# Dopamine sulfate

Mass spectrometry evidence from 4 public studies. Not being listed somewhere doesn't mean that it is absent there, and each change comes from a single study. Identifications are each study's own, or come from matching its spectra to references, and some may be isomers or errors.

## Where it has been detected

- blood serum (Homo sapiens) | 1 study
- liver (Homo sapiens) | 1 study
- blood plasma (Homo sapiens) | 1 study
- lung (Mus musculus) | 1 study